## Map3k4 – Mitogen-activated protein kinase kinase kinase 4 in Rattus norvegicus

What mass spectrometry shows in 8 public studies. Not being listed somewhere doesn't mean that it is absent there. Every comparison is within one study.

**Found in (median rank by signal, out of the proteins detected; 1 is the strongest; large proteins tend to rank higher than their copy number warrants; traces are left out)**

- heart primordium; #1900 of 7200 (1 study)
- primitive heart tube; #3100 of 7100 (1 study)
- spinal cord; #3700 of 6900 (2 studies, 3500 to 3900)
- INS-1E cells; #4700 of 10000 (1 study)
- neurointermediate lobe of pituitary; #4100 of 7800 (1 study)
- hippocampus; #4700 of 8500 (2 studies, 4200 to 5300)
- frontal cortex; #4400 of 6700 (1 study)

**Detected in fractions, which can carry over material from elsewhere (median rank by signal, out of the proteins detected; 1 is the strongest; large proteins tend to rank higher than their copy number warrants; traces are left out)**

- INS-1E cells, cytoplasm; #2000 of 6800 (1 study)

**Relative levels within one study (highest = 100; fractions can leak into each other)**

- fractions of INS-1E cells: cytoplasm 100, whole 24, nucleus 7, membranes 5

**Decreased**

- spinal cord of adult Sprague-Dawley rats; cryoapplication spinal cord injury site vs intact (15 h): 1.7-fold (n=2)

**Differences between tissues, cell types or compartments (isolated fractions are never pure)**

- Rattus norvegicus INS-1E cells; cytoplasm vs total lysate: 2.8-fold higher (n=3)
- Rattus norvegicus INS-1E cells; membrane fraction vs total lysate: 6.5-fold lower (n=3)
- Rattus norvegicus INS-1E cells; nucleus vs total lysate: 3.5-fold lower (n=3)